**Cisd2, CDGSH iron sulfur domain 2 in Rattus norvegicus**

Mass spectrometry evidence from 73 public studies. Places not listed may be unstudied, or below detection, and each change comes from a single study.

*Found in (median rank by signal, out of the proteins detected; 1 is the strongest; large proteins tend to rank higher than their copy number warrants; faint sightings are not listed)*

• NR8383 cells  rank 740 of 6000 (1 study)
• biotube graft  rank 470 of 1600 (1 study)
• brain  rank 710 of 3300 (3 studies, 710 to 2200)
• cerebral cortex  rank 840 of 3900 (1 study)
• kidney  rank 1100 of 6200 (4 studies, 810 to 2500)
• INS-1E cells  rank 1100 of 6300 (2 studies, 730 to 1400)
• oligodendrocyte precursor cells  rank 820 of 3400 (1 study)
• blood  rank 520 of 1400 (1 study)
• cardiomyocytes  rank 970 of 4000 (3 studies, 810 to 3200)
• left ventricle  rank 1200 of 5400 (1 study)
• kidney tubules  rank 1400 of 5900 (1 study)
• submandibular gland  rank 1200 of 4700 (1 study)
• hippocampus  rank 1300 of 4800 (7 studies, 850 to 2600)
• glomerulus  rank 1500 of 6200 (1 study)
• astrocytes  rank 1200 of 3700 (1 study)
• heart  rank 1400 of 4500 (6 studies, 880 to 2500)
• medial amygdala  rank 1400 of 4500 (1 study)
• primitive heart tube  rank 1700 of 7100 (1 study)
• right ventricle  rank 1500 of 5300 (1 study)
• cultured neuronal cells  rank 1600 of 6300 (1 study)
• prostate  rank 1300 of 3900 (1 study)
• cardiac fibroblasts  rank 1100 of 2800 (1 study)
• trigeminal ganglion  rank 1500 of 4800 (1 study)
• cortical neurons  rank 1300 of 3300 (2 studies, 1000 to 1500)
• bone marrow mesenchymal stromal cells  rank 1900 of 7300 (1 study)
• frontal cortex  rank 1700 of 5800 (2 studies)
• Sertoli cells  rank 1500 of 4400 (1 study)
• left atrium  rank 1800 of 5600 (1 study)
• heart primordium  rank 2100 of 7200 (1 study)
• right atrium  rank 1800 of 5700 (1 study)
• liver  rank 1500 of 3700 (7 studies, 910 to 2200)
• cerebellum molecular layer  rank 1800 of 5100 (1 study)
• atrial cardiomyocytes  rank 1700 of 4400 (1 study)
• R28 cells  rank 1700 of 4200 (1 study)
• primary hepatocytes  rank 1200 of 2200 (1 study)
• INS-1 cells  rank 2100 of 5000 (1 study)
• heart left ventricle  rank 1700 of 3300 (4 studies, 1300 to 2100)
• cardiomyocyte-neuron co-culture  rank 1500 of 2500 (1 study)
• cerebellar white matter  rank 2100 of 4900 (1 study)
• neocortex  rank 1700 of 3300 (1 study)
• RCS cells  rank 1800 of 3400 (1 study)
• PC12 cells  rank 1900 of 3600 (1 study)
• spermatocytes  rank 2200 of 4300 (1 study)
• medial prefrontal cortex  rank 2300 of 4500 (1 study)
• lung  rank 3000 of 7600 (2 studies, 2400 to 3500)
• nucleus accumbens  rank 2700 of 5900 (2 studies, 2400 to 2900)
• skeletal muscle  rank 2300 of 3400 (1 study)
• thymus  rank 2600 of 3800 (1 study)
• spinal cord  rank 3500 of 6700 (2 studies, 2200 to 4700)
• neurointermediate lobe of pituitary  rank 4300 of 7400 (2 studies, 4200 to 4400)

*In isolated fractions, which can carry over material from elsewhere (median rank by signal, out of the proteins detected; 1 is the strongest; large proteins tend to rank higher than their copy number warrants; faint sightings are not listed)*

• brain, synaptic vesicles  rank 290 of 3200 (1 study)
• INS-1E cells, membranes  rank 860 of 9300 (1 study)
• frontal cortex, synaptosomes  rank 1200 of 6700 (1 study)
• liver, microsomes  rank 1200 of 5400 (1 study)
• L6 myoblasts, membranes  rank 1500 of 6200 (1 study)

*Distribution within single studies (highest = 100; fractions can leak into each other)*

• left ventricle 100, right ventricle 62, right atrium 45, left atrium 42
• tumor cell spheroids 100, microvascular fragment spheroids 86, angiotumoroids 46
• fractions of INS-1E cells: membranes 100, whole 52, nucleus 8, cytoplasm 1

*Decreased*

• angiotumoroid (tumor cells plus microvascular fragments) vs tumor cell spheroid [angiotumoroids of primary rat breast tumor cells co-cultured with adipose-derived microvascular fragments in low-attachment culture vs spheroids of primary rat breast tumor cells grown in low-attachment culture]: 2.2x (n=4)
• angiotumoroid (tumor cells plus microvascular fragments) vs microvascular fragment spheroid [angiotumoroids of primary rat breast tumor cells co-cultured with adipose-derived microvascular fragments in low-attachment culture vs spheroids of rat adipose-derived microvascular fragments grown in low-attachment culture]: 1.9x (n=4)
• 3 days of differentiation vs undifferentiated myoblasts [membrane-enriched fraction of rat L6 myoblast cell line differentiated into myotubes]: 1.4x (n=3)
• 7-day myotubes vs undifferentiated myoblasts [membrane-enriched fraction of rat L6 myoblast cell line differentiated into myotubes]: 1.6x (n=3)

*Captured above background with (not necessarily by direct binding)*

• UV crosslinking vs no UV, after pacSph labelling [streptavidin pull-downs of pacSph-labelled sphingolipid-protein complexes from Sgpl1-knockout rat Ins1E cells]: 3.2x (n=4, technical repeats)

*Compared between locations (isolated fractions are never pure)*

• synaptic vesicle fraction vs synaptosome fraction [Rattus norvegicus brain]: 1.9x higher (n=3)
• cytoplasm vs total lysate [Rattus norvegicus INS-1E cells]: 110x lower (n=3)
• nucleus vs total lysate [Rattus norvegicus INS-1E cells]: 5.9x lower (n=3)
• left atrium vs left ventricle [heart tissue of rats]: 2.2x lower (n=3)
• testis vs kidney [Rattus norvegicus]: 2.2x lower (n=4)
• testis vs liver [Rattus norvegicus]: 1.7x lower (n=3)